Zymomonas mobilis ZM4 in 50% switchgrass hydrolysate compared with glucose minimal medium

Zymomonas mobilis ZM4 was grown anaerobically in AFEX-pretreated switchgrass hydrolysate diluted to 50% with water, and compared with cells grown in glucose minimal medium. Both were harvested at the same optical density. The hydrolysate provides sugars, amino acids and plant-derived compounds, some of which are inhibitory to microbes.

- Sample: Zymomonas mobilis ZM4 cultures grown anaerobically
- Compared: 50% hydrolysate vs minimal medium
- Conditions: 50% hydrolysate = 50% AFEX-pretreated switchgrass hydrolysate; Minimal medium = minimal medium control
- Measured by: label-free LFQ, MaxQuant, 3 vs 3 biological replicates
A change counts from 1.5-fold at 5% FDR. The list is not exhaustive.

Of 1419 proteins tested, 206 were higher and 225 lower in “50% hydrolysate” than in “Minimal medium”.

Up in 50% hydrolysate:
Aminotransferase class-III (ZMO1382): 2800-fold; TonB-dependent siderophore receptor (ZMO1822): 24-fold; Portal protein (ZMO0380): 17-fold; Flavodoxin (ZMO1851): 13-fold; NAD-dependent epimerase/dehydratase (ZMO0101): 10-fold; Levansucrase (sacB): 9.2-fold; FeoA family protein (ZMO1540): 8-fold; TonB-dependent siderophore receptor (ZMO1631): 7.5-fold; Aminoglycoside phosphotransferase (ZMO1381): 6.3-fold; Uncharacterized protein (ZMO0383): 6.1-fold; Antibiotic biosynthesis monooxygenase (ZMO1581): 5.9-fold; Carbohydrate-selective porin OprB (ZMO0064): 4.9-fold; Lysosomal dipeptide transporter MFSD1 (ZMO1457): 4.2-fold; Mannitol dehydrogenase domain protein (ZMO1449): 3.7-fold; Uncharacterized protein (ZMO0393): 3.6-fold; Phage major head protein (ZMO0387): 3.5-fold; Zinc-type alcohol dehydrogenase-like protein (ZMO1696): 3.5-fold; Heat shock protein Hsp20 (ZMO0989): 3.4-fold; Transcriptional regulator, MarR family (ZMO0940): 3.4-fold; Uncharacterized protein (ZMO0390): 3.4-fold; DUF2570 domain-containing protein (ZMO0930): 3.3-fold; ZMOp407: 3.2-fold; CheX protein (ZMO0084): 3.1-fold; Phenazine biosynthesis protein PhzF family (ZMO1945): 3-fold; Short-chain dehydrogenase/reductase SDR (ZMO0169): 3-fold; Ferrous iron transport protein B (ZMO1541): 3-fold.
Aspartate racemase (ZMO1158): 3-fold; OmpL-like beta-barrel porin-2 (ZMO1377): 3-fold; ZMO1531: 3-fold; Alcohol dehydrogenase 1 (adhA): 2.9-fold; Extracellular sucrase (sacC): 2.9-fold; Cytoplasmic protein (ZMO0857): 2.9-fold; Uncharacterized protein (ZMO0156): 2.8-fold; Uncharacterized protein (ZMO0269): 2.8-fold; YfdX protein (ZMO0694): 2.7-fold; ZMOp109: 2.7-fold; Biotin carboxyl carrier protein of acetyl-CoA carboxylase (ZMO0736): 2.6-fold; GCN5-related N-acetyltransferase (ZMO1057): 2.6-fold; ZMOp111: 2.6-fold; Acyl carrier protein (acpP): 2.5-fold; Transcriptional regulator, MucR family (ZMO1412): 2.5-fold; Uncharacterized protein (ZMO0627): 2.5-fold; Nucleoid-associated protein ZMO0862 (ZMO0862): 2.5-fold; GcrA cell cycle regulator (ZMO0407): 2.5-fold; Succinyl-diaminopimelate desuccinylase (dapE): 2.4-fold; Efflux transporter, RND family, MFP subunit (ZMO0282): 2.4-fold; Phosphoribosyl-AMP cyclohydrolase (hisI): 2.4-fold; ZMOp408: 2.4-fold; Aspartate carbamoyltransferase catalytic subunit (pyrB): 2.4-fold; Uncharacterized protein (ZMO1026): 2.3-fold; phosphoglycolate phosphatase (ZMO1805): 2.3-fold; Uncharacterized protein (ZMO0877): 2.3-fold.
Polyprenyl synthetase (ZMO0855): 2.3-fold; Alkyl hydroperoxide reductase C (ZMO1732): 2.3-fold; Cell division protein ZapA (ZMO0173): 2.3-fold; 2-dehydro-3-deoxy-phosphogluconate aldolase (eda): 2.3-fold; Beta-lactamase hydrolase-like protein phosphatase-like domain-containing protein (ZMO1603): 2.3-fold; Exodeoxyribonuclease 7 small subunit (xseB): 2.2-fold; Uncharacterized protein (ZMO1728): 2.2-fold; Transcriptional regulator, AsnC family (ZMO1107): 2.2-fold; ZMO1552: 2.2-fold; Peptidase S74 domain-containing protein (ZMO0399): 2.2-fold; Anaerobic ribonucleoside-triphosphate reductase activating protein (ZMO1027): 2.2-fold; Citrate synthase (ZMO1963): 2.2-fold; NADPH-dependent 7-cyano-7-deazaguanine reductase (queF): 2.2-fold; ZMO1478: 2.2-fold; Endoribonuclease L-PSP (ZMO0251): 2.2-fold; ZMO2031: 2.2-fold; Pyridoxal phosphate homeostasis protein (ZMO0142): 2.2-fold; Nucleotidyl transferase (ZMO1100): 2.1-fold; ATP synthase gamma chain (atpG): 2.1-fold; Glutamate uptake regulatory protein (grp): 2.1-fold; Sigma54 specific transcriptional regulator, Fis family (ZMO0631): 2.1-fold; PTS system fructose subfamily IIA component (ZMO1326): 2.1-fold; Glutathione S-transferase domain protein (ZMO0935): 2.1-fold; RND efflux system, outer membrane lipoprotein, NodT family (ZMO0285): 2.1-fold; Pyridine nucleotide-disulfide oxidoreductase dimerization region (ZMO1211): 2.1-fold; Adenylosuccinate lyase (ZMO0662): 2.1-fold.
Elongation factor Ts (tsf): 2.1-fold; ZMOp340: 2.1-fold; chorismate mutase (ZMO0563): 2.1-fold; ZMO0669: 2.1-fold; Transcriptional regulator, TetR family (ZMO0963): 2-fold; Molybdopterin binding domain protein (ZMO1350): 2-fold; Imidazoleglycerol-phosphate dehydratase (hisB): 2-fold; Response regulator receiver protein (ZMO0079): 2-fold; Sugar-phosphate isomerase, RpiB/LacA/LacB family (ZMO1200): 2-fold; ZMOp309: 2-fold; Glutaredoxin, GrxB family (ZMO0070): 2-fold; 3-isopropylmalate dehydrogenase (leuB): 2-fold; ZMO0878: 2-fold; ZMOp415: 2-fold; Glycosyl transferase family 2 (ZMO0628): 2-fold; DUF2093 domain-containing protein (ZMO1520): 2-fold; ZMOp434: 2-fold; Thiazole synthase (thiG): 2-fold; ZMO0041: 2-fold; Thioredoxin domain protein (ZMO1705): 2-fold; ZMO0706: 2-fold; NAD-dependent epimerase/dehydratase (ZMO1374): 1.9-fold; Uncharacterized protein (ZMO0265): 1.9-fold; 6,7-dimethyl-8-ribityllumazine synthase (ribH): 1.9-fold; Adenine deaminase (ZMO0971): 1.9-fold; Uncharacterized protein (ZMO0400): 1.9-fold.
ZMO1871: 1.9-fold; dihydroneopterin aldolase (ZMO1059): 1.9-fold; ZMOp231: 1.9-fold; UPF0303 protein ZMO1353 (ZMO1353): 1.9-fold; ATP-dependent Clp protease adapter protein ClpS (clpS): 1.9-fold; Isocitrate dehydrogenase [NADP] (ZMO0544): 1.9-fold; RpsU-divergently transcribed protein (ZMO0472): 1.9-fold; ornithine decarboxylase (ZMO1020): 1.9-fold; RiboL-PSP-HEPN domain-containing protein (ZMO0011): 1.9-fold; GatB/YqeY domain-containing protein (ZMO1619): 1.8-fold; Protein RecA (recA): 1.8-fold; Glucose--fructose oxidoreductase (gfo): 1.8-fold; ZMO0003: 1.8-fold; Hydroxysqualene synthase (hpnC): 1.8-fold; ZMO1496: 1.8-fold; Aromatic amino acid beta-eliminating lyase/threonine aldolase (ZMO1347): 1.8-fold; Capsule biosynthesis phosphatase (ZMO2017): 1.8-fold; Transcriptional regulator, GntR family with aminotransferase domain (ZMO1944): 1.8-fold; Uncharacterized protein (ZMO0298): 1.8-fold; Aspartate racemase (ZMO0371): 1.8-fold; ZMO0347: 1.8-fold; Thioredoxin (ZMO1097): 1.8-fold; Uncharacterized protein (ZMO0060): 1.8-fold; Efflux pump membrane transporter (ZMO0283): 1.8-fold; Pyruvate formate-lyase-activating enzyme (ZMO1569): 1.8-fold; Ribonuclease 3 (rnc): 1.8-fold.
ZMO0671: 1.8-fold; 3'-5' exonuclease (ZMO0278): 1.8-fold; Translation initiation factor IF-3 (infC): 1.7-fold; Thymidylate kinase (ZMO1317): 1.7-fold; ZMO0039: 1.7-fold; ZMOp332: 1.7-fold; ZMOp311: 1.7-fold; Large ribosomal subunit protein bL28 (rpmB): 1.7-fold; Ferric uptake regulator, Fur family (ZMO1235): 1.7-fold; N-formylglutamate amidohydrolase (ZMO1181): 1.7-fold; Uncharacterized protein (ZMO1808): 1.7-fold; Transcriptional regulator, ArsR family (ZMO1748): 1.7-fold; Glutaredoxin (ZMO1873): 1.7-fold; UPF0235 protein ZMO0809 (ZMO0809): 1.7-fold; Glutaredoxin (ZMO0753): 1.7-fold; Methionyl-tRNA formyltransferase (fmt): 1.7-fold; Putative pre-16S rRNA nuclease (ZMO0785): 1.7-fold; ZMO0734: 1.7-fold; Uncharacterized acyl-CoA thioester hydrolase ZMO0511 (ZMO0511): 1.7-fold; Ankyrin (ZMO0035): 1.7-fold; DNA repair protein RadC (ZMO1426): 1.7-fold; ATP-dependent protease subunit HslV (hslV): 1.7-fold; HPr kinase (ZMO1324): 1.7-fold; Ketol-acid reductoisomerase (NADP(+)) (ilvC): 1.7-fold; Uncharacterized protein (ZMO0398): 1.7-fold; ZMO1797: 1.7-fold.
Arginase/agmatinase/formiminoglutamase (ZMO0432): 1.7-fold; ZMOp202: 1.7-fold; Alcohol dehydrogenase 2 (adhB): 1.7-fold; DNA-directed RNA polymerase subunit omega (rpoZ): 1.7-fold; Ribosomal RNA small subunit methyltransferase E (ZMO1554): 1.7-fold; Anaerobic ribonucleoside-triphosphate reductase (ZMO1025): 1.7-fold; ZMO1519: 1.6-fold; Carrier domain-containing protein (ZMO2012): 1.6-fold; Thymidine kinase (tdk): 1.6-fold; ferredoxin--NADP(+) reductase (ZMO1753): 1.6-fold; Transcriptional regulator, LysR family (ZMO1733): 1.6-fold; WavE lipopolysaccharide synthesis (ZMO1301): 1.6-fold; Dephospho-CoA kinase (coaE): 1.6-fold; Response regulator receiver protein (ZMO1405): 1.6-fold; Peptide deformylase (def): 1.6-fold; Protein-export protein SecB (secB): 1.6-fold; Phosphoribosylformylglycinamidine synthase subunit PurL (purL): 1.6-fold; Transcriptional regulator, LysR family (ZMO0675): 1.6-fold; Uncharacterized protein (ZMO2014): 1.6-fold; Pyridoxine/pyridoxamine 5'-phosphate oxidase (pdxH): 1.6-fold; Large ribosomal subunit protein uL5 (rplE): 1.6-fold; Mutant aldo/keto reductase (ZMO0976): 1.6-fold; Uracil-DNA glycosylase superfamily (ZMO1185): 1.6-fold; Gluconolactonase (gnl): 1.6-fold; Pantothenate synthetase (panC): 1.6-fold; Phosphate-specific transport system accessory protein PhoU homolog (phoU): 1.6-fold.
Aldose 1-epimerase (ZMO0945): 1.6-fold; ATP synthase subunit a (atpB): 1.6-fold; ZMOp339: 1.6-fold; Peptidase M22 glycoprotease (ZMO1414): 1.6-fold; Indole-3-glycerol phosphate synthase (trpC): 1.6-fold; 5'-nucleotidase SurE (surE): 1.5-fold; Glucokinase (glk): 1.5-fold; Imidazole glycerol phosphate synthase subunit HisF (hisF): 1.5-fold; Glyceraldehyde-3-phosphate dehydrogenase (gap): 1.5-fold; Adenylate kinase (adk): 1.5-fold; Malonyl CoA-acyl carrier protein transacylase (ZMO1223): 1.5-fold; Ribosomal RNA small subunit methyltransferase G (rsmG): 1.5-fold; Ribonucleoside-diphosphate reductase subunit beta (ZMO0443): 1.5-fold; Antibiotic biosynthesis monooxygenase (ZMO0739): 1.5-fold; ZMO0311: 1.5-fold; Heat-inducible transcription repressor HrcA (hrcA): 1.5-fold; Cys-tRNA(Pro)/Cys-tRNA(Cys) deacylase (ZMO0125): 1.5-fold; Peptidyl-prolyl cis-trans isomerase (ZMO0773): 1.5-fold; PTS IIA-like nitrogen-regulatory protein PtsN (ZMO0037): 1.5-fold; ZMO2004: 1.5-fold; ZMO0884: 1.5-fold; Acetylglutamate kinase (argB): 1.5-fold; Tyrosine--tRNA ligase (tyrS): 1.5-fold; H+transporting two-sector ATPase delta/epsilon subunit (ZMO0242): 1.5-fold.

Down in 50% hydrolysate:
Major intrinsic protein (ZMO0252): 1300-fold; TonB-dependent receptor (ZMO1040): 1000-fold; Nitrogenase protein alpha chain (ZMO1824): 960-fold; Nitrogenase iron protein (nifH): 350-fold; TonB-dependent receptor (ZMO1260): 130-fold; TonB-dependent receptor plug (ZMO1298): 92-fold; TonB-dependent siderophore receptor (ZMO1815): 32-fold; TonB-dependent receptor plug (ZMO0001): 25-fold; ZMOp427: 17-fold; Nitrogenase molybdenum-iron protein beta chain (ZMO1825): 16-fold; TonB-dependent receptor (ZMO0902): 15-fold; Type I secretion membrane fusion protein, HlyD family (ZMO0255): 13-fold; Uncharacterized protein (ZMO1587): 13-fold; TonB-dependent receptor (ZMO1522): 8.6-fold; Nitrogen fixation protein NifX (ZMO1828): 7.7-fold; Metal-binding protein (ZMO1265): 6.9-fold; Peptidoglycan-binding LysM (ZMO0479): 6.9-fold; Sel1 domain protein repeat-containing protein (ZMO0133): 6.7-fold; Membrane bound FAD containing D-sorbitol dehydrogenase (ZMO0786): 6.1-fold; Acriflavin resistance protein (ZMO1527): 6-fold; Aminotransferase class I and II (ZMO0560): 5.8-fold; Type I secretion system ATPase (ZMO0254): 5.6-fold.
DUF885 domain-containing protein (ZMO0912): 5.6-fold; NLP/P60 protein (ZMO0805): 4.8-fold; TonB-dependent receptor (ZMO0128): 4.5-fold; Mandelate racemase/muconate lactonizing protein (ZMO1264): 4.5-fold; Extracellular solute-binding protein family 3 (ZMO1261): 4.2-fold; D-3-phosphoglycerate dehydrogenase (ZMO1685): 4.1-fold; Nif-specific regulatory protein (ZMO1816): 4.1-fold; Putative auto-transporter adhesin head GIN domain-containing protein (ZMO0223): 4-fold; Aldo/keto reductase (ZMO1344): 4-fold; RND efflux system, outer membrane lipoprotein, NodT family (ZMO1525): 3.9-fold; TonB-dependent receptor plug (ZMO1475): 3.9-fold; Uncharacterized protein (ZMO0767): 3.8-fold; Acriflavin resistance protein (ZMO1528): 3.8-fold; Peptidase M23 (ZMO1403): 3.8-fold; Peptidase M28 (ZMO0145): 3.8-fold; Efflux transporter, RND family, MFP subunit (ZMO1529): 3.7-fold; Succinylglutamic semialdehyde dehydrogenase (ZMO1272): 3.7-fold; Arginine/ornithine succinyltransferase subunit (ZMO0657): 3.7-fold; Catalase (ZMO0918): 3.6-fold; phosphoserine transaminase (ZMO1684): 3.6-fold; Uncharacterized protein (ZMO1670): 3.5-fold; Peptidase M61 domain protein (ZMO1593): 3.5-fold.
Lipoprotein (ZMO1892): 3.5-fold; Sel1 domain protein repeat-containing protein (ZMO0026): 3.3-fold; 2-hydroxyacid dehydrogenase homolog (ddh): 3.1-fold; Binding-protein-dependent transport systems inner membrane component (ZMO0571): 3.1-fold; Cold-shock DNA-binding domain protein (ZMO0925): 3-fold; Gluconate 2-dehydrogenase (Acceptor) (ZMO0788): 3-fold; Large-conductance mechanosensitive channel (mscL): 3-fold; PurR-regulated permease PerM (ZMO0653): 2.9-fold; Acid phosphatase (phoC): 2.8-fold; Metallophosphoesterase (ZMO0131): 2.8-fold; Salt-induced outer membrane protein (ZMO1563): 2.8-fold; S1/P1 nuclease (ZMO0127): 2.8-fold; Glucose-methanol-choline oxidoreductase (ZMO0787): 2.8-fold; TonB-dependent receptor (ZMO1463): 2.7-fold; DNA-binding MarR family transcriptional regulator (ZMO1268): 2.7-fold; Sel1 domain protein repeat-containing protein (ZMO1969): 2.7-fold; Cupin domain-containing protein (ZMO0674): 2.7-fold; Peptidase S10 serine carboxypeptidase (ZMO1291): 2.6-fold; Uncharacterized protein (ZMO1521): 2.5-fold; Uncharacterized protein (ZMO1373): 2.5-fold; TonB family protein (ZMO1717): 2.5-fold; histidine kinase (ZMO0258): 2.5-fold.
Amino acid permease-associated region (ZMO1497): 2.5-fold; histidine kinase (ZMO1216): 2.5-fold; ZMO0166: 2.5-fold; C-type lysozyme inhibitor domain-containing protein (ZMO0920): 2.5-fold; UvrABC system protein B (uvrB): 2.5-fold; histidine kinase (ZMO0601): 2.5-fold; Biopolymer transport protein ExbD/TolR (ZMO1715): 2.5-fold; MscS Mechanosensitive ion channel (ZMO1781): 2.5-fold; P-type Cu(+) transporter (ZMO0915): 2.4-fold; Prolyl oligopeptidase (ZMO0794): 2.4-fold; Diguanylate cyclase/phosphodiesterase (ZMO1055): 2.4-fold; Glucose-methanol-choline oxidoreductase (ZMO1285): 2.4-fold; N-acetylmuramoyl-L-alanine amidase (ZMO0195): 2.3-fold; Gluconate 2-dehydrogenase (Acceptor) (ZMO1284): 2.2-fold; Protein TolR (ZMO0162): 2.2-fold; Translocation and assembly module TamB C-terminal domain-containing protein (ZMO0495): 2.2-fold; Aldehyde Dehydrogenase (ZMO1754): 2.2-fold; diguanylate cyclase (ZMO0919): 2.2-fold; Chitooligosaccharide deacetylase (ZMO0654): 2.2-fold; ZMOp327: 2.2-fold; ErfK/YbiS/YcfS/YnhG family protein (ZMO1764): 2.2-fold; Uncharacterized protein (ZMO1468): 2.2-fold.
Penicillin-binding protein 1A (ZMO0197): 2.2-fold; diguanylate cyclase (ZMO1365): 2.2-fold; Peptidase S10 serine carboxypeptidase (ZMO0992): 2.2-fold; Lytic transglycosylase catalytic (ZMO1186): 2.1-fold; Uncharacterized transporter ZMO1681 (ZMO1681): 2.1-fold; Cell division and transport-associated protein TolA (ZMO0164): 2.1-fold; Cyclic di-GMP-binding protein (ZMO1084): 2.1-fold; Biopolymer transport protein ExbB (ZMO1716): 2.1-fold; ZMO1148: 2.1-fold; Uncharacterized protein (ZMO0087): 2.1-fold; ZMO0718: 2.1-fold; Cation diffusion facilitator family transporter (ZMO0866): 2.1-fold; Sodium/hydrogen exchanger (ZMO0846): 2.1-fold; Secretion protein HlyD family protein (ZMO0801): 2.1-fold; TonB-dependent siderophore receptor (ZMO0188): 2.1-fold; Sulfur globule protein (ZMO1920): 2-fold; Outer membrane lipoprotein carrier protein LolA (ZMO1701): 2-fold; Endothelin-converting enzyme 1 (ZMO0722): 2-fold; Periplasmic binding protein (ZMO1848): 2-fold; EamA domain-containing protein (ZMO1524): 2-fold; Uncharacterized oxidoreductase YghA (ZMO0309): 2-fold; CRISPR-associated helicase Cas3 family (ZMO0681): 2-fold.
MotA/TolQ/ExbB proton channel (ZMO0161): 2-fold; 26 kDa periplasmic immunogenic protein (ZMO0286): 2-fold; Lysine exporter protein (LYSE/YGGA) (ZMO1456): 2-fold; RND efflux system, outer membrane lipoprotein, NodT family (ZMO0798): 2-fold; Two component transcriptional regulator, winged helix family (ZMO0257): 2-fold; Cellulose synthase operon C domain protein (ZMO1085): 1.9-fold; ATP-dependent helicase HrpB (ZMO0565): 1.9-fold; Cytochrome bd ubiquinol oxidase subunit I (ZMO1571): 1.9-fold; Biopolymer transport protein ExbD/TolR (ZMO2025): 1.9-fold; Glycosyl transferase family 2 (ZMO0947): 1.9-fold; Phospholipid/cholesterol/gamma-HCH transport system permease protein (ZMO1591): 1.9-fold; Flagellar L-ring protein (flgH): 1.9-fold; Surface antigen (D15) (ZMO1174): 1.9-fold; Short-chain dehydrogenase/reductase SDR (ZMO1561): 1.9-fold; Uncharacterized protein (ZMO1672): 1.9-fold; Transporter (ZMO0744): 1.9-fold; DUF2155 domain-containing protein (ZMO2007): 1.9-fold; Peptidase S15 (ZMO1167): 1.9-fold; DUF4230 domain-containing protein (ZMO1872): 1.9-fold; Signal transduction histidine kinase, LytS (ZMO1739): 1.9-fold; Ferrochelatase (hemH): 1.9-fold; DUF2336 domain-containing protein (ZMO1961): 1.9-fold.
ZMO0256: 1.9-fold; Cytochrome c assembly protein (ZMO1255): 1.9-fold; Major facilitator superfamily MFS_1 (ZMO1196): 1.9-fold; Inner membrane protein YbhL (ZMO1352): 1.8-fold; ZMO0647: 1.8-fold; Permease YjgP/YjgQ family protein (ZMO1393): 1.8-fold; Lipoprotein releasing system, transmembrane protein, LolC/E family (ZMO0459): 1.8-fold; DSBA oxidoreductase (ZMO0191): 1.8-fold; MscS Mechanosensitive ion channel (ZMO1331): 1.8-fold; DUF3617 family protein (ZMO1251): 1.8-fold; 5-aminolevulinate synthase (ZMO1198): 1.8-fold; Dicarboxylate transport domain-containing protein (ZMO0664): 1.8-fold; 4Fe-4S ferredoxin-type domain-containing protein (ZMO0021): 1.8-fold; Translocation and assembly module TamB C-terminal domain-containing protein (ZMO1173): 1.8-fold; Uncharacterized protein (ZMO1007): 1.8-fold; histidine kinase (ZMO1962): 1.8-fold; TOBE domain protein (ZMO1838): 1.8-fold; Aldose 1-epimerase (ZMO0889): 1.8-fold; ABC transporter, conserved site (ZMO0572): 1.8-fold; Sucrose-6-phosphate hydrolase (sacA): 1.7-fold; Cytochrome d ubiquinol oxidase, subunit II (ZMO1572): 1.7-fold; Two component transcriptional regulator, winged helix family (ZMO0478): 1.7-fold.
Methyl-accepting chemotaxis sensory transducer (ZMO0085): 1.7-fold; Cytochrome c biogenesis factor-like protein (ZMO1252): 1.7-fold; Glucans biosynthesis glucosyltransferase H (ZMO0907): 1.7-fold; Cysteine-rich domain-containing protein (ZMO0022): 1.7-fold; 4-hydroxy-3-methylbut-2-enyl diphosphate reductase (ispH): 1.7-fold; 17 kDa surface antigen (ZMO0435): 1.7-fold; PepSY-associated TM helix domain protein (ZMO0301): 1.7-fold; Uncharacterized protein (ZMO1960): 1.7-fold; Uncharacterized protein (ZMO1786): 1.7-fold; DUF4062 domain-containing protein (ZMO1966): 1.7-fold; serine O-acetyltransferase (ZMO1730): 1.7-fold; ZMO1921: 1.7-fold; Cytochrome c biogenesis protein transmembrane region (ZMO1389): 1.7-fold; Metalloprotease (ZMO1341): 1.7-fold; Phosphate transport system permease protein PstA (ZMO1049): 1.7-fold; Exodeoxyribonuclease III Xth (ZMO1401): 1.7-fold; Late embryogenesis abundant protein (ZMO0994): 1.7-fold; Beta-lactamase (ZMO1650): 1.7-fold; Proteinase inhibitor I42 chagasin domain-containing protein (ZMO1750): 1.7-fold; Flagellar hook-associated protein 2 (ZMO0651): 1.7-fold; Peptidase S9B dipeptidylpeptidase IV domain protein (ZMO1408): 1.7-fold; histidine kinase (ZMO1105): 1.7-fold.
Permease YjgP/YjgQ family protein (ZMO1394): 1.7-fold; Uncharacterized protein (ZMO1958): 1.7-fold; ZMO1897: 1.7-fold; ZMOp238: 1.7-fold; DUF4136 domain-containing protein (ZMO1641): 1.6-fold; Peptidase M16 domain protein (ZMO1422): 1.6-fold; ZMO1639: 1.6-fold; Uncharacterized protein (ZMO1610): 1.6-fold; Uncharacterized protein (ZMO0639): 1.6-fold; Sporulation domain protein (ZMO0803): 1.6-fold; Hopene-associated glycosyltransferase HpnB (ZMO0868): 1.6-fold; Ribosomal RNA large subunit methyltransferase H (rlmH): 1.6-fold; Acyl-CoA:diacylglycerol acyltransferase (ZMO1602): 1.6-fold; ZMO0227: 1.6-fold; Cytochrome b (ZMO0957): 1.6-fold; Penicillin-binding protein, 1A family (ZMO0499): 1.6-fold; ZMO1896: 1.6-fold; Preprotein translocase subunit SecD (ZMO1068): 1.6-fold; histidine kinase (ZMO1125): 1.6-fold; uroporphyrinogen-III C-methyltransferase (ZMO1271): 1.6-fold; Zinc metalloprotease (ZMO1149): 1.6-fold; Nitrilase/cyanide hydratase and apolipoprotein N-acyltransferase (ZMO1439): 1.6-fold.
Heparinase II/III family protein (ZMO0019): 1.6-fold; 2-polyprenylphenol 6-hydroxylase (ZMO1189): 1.6-fold; Histidine acid phosphatase (ZMO0061): 1.6-fold; ZMOp430: 1.6-fold; LexA repressor (lexA): 1.6-fold; Transcriptional regulator, XRE family (ZMO1656): 1.6-fold; Calcium-binding EF-hand-containing protein (ZMO1034): 1.6-fold; Uncharacterized protein (ZMO0824): 1.6-fold; peptidoglycan lytic exotransglycosylase (ZMO2023): 1.6-fold; Uncharacterized protein ZMO1243 (ZMO1243): 1.6-fold; ZMO1311: 1.6-fold; Flagellar motor protein MotA (ZMO0603): 1.6-fold; UDP-glucose 6-dehydrogenase (ZMO0819): 1.5-fold; Acriflavin resistance protein (ZMO0778): 1.5-fold; Squalene--hopene cyclase (shc): 1.5-fold; Uncharacterized protein (ZMO2026): 1.5-fold; Hopanoid biosynthesis associated glycosyl transferase protein HpnI (ZMO0972): 1.5-fold; TPM domain-containing protein (ZMO1042): 1.5-fold; ZMO1809: 1.5-fold; beta-lactamase (ZMO1967): 1.5-fold; FAD linked oxidase domain protein (ZMO1008): 1.5-fold; Magnesium transporter MgtE (ZMO0770): 1.5-fold.
ZMO2041: 1.5-fold; ABC transporter related protein (ZMO1790): 1.5-fold; ZMO0836: 1.5-fold; Putative quercetin 2,3-dioxygenase ZMO1337 (ZMO1337): 1.5-fold; Capsular polysaccharide biosynthesis protein (ZMO1299): 1.5-fold.

Nitrogenase subunits, the major intrinsic protein ZMO0252 and several TonB-dependent receptors fall by tens- to over a thousandfold. Ferrous iron transport proteins FeoA and FeoB, a flavodoxin and siderophore receptors go up. The prophage portal and major head proteins are raised in this condition but both are lower at 25% hydrolysate, and the head protein is also lower in undiluted hydrolysate, so their increase may reflect sporadic prophage induction.